SCAR Wiskott-Aldrich syndrome protein family member, Drosophila melanogaster [F2FB81]

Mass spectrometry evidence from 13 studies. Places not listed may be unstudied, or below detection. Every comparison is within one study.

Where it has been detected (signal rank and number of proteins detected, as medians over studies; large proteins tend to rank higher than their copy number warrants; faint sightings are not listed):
• testis: no. 2000 of 5700 (1 study)
• S2R+ cells: no. 1700 of 4200 (1 study)
• head: no. 2000 of 5300 (3 studies, 1800 to 2100)
• larva: no. 2900 of 5100 (2 studies, 2800 to 3000)
• prepupa: no. 3400 of 6900 (1 study)

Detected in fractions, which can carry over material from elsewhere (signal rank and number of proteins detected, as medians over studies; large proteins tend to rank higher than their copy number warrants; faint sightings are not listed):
• L2-4 cells, final pellet: no. 690 of 3300 (1 study)

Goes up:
• P. entomophila infection (16 h) vs uninfected [dissected guts of adult male Drosophila melanogaster]: 1.6× (n=5)

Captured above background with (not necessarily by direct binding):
• NTAP-Ph pull-down vs mock pull-down [anti-protein A pull-downs from cryo-milled Drosophila melanogaster embryos]: quantified only in NTAP-Ph (n=3)
• anti-BRP immunoprecipitation vs IgG control [immunoprecipitates from synaptosome preparations of adult Drosophila melanogaster heads]: 25× (n=4)
• formaldehyde crosslinked vs non-crosslinked [oligo-dT polyA+ RNA pull-downs from Drosophila S2 cells]: quantified only in FA (n=3)
• MIM-Emerald pull-down vs yw control pull-down [anti-GFP pull-downs from salivary glands of third instar Drosophila melanogaster larvae]: 12× (n=4)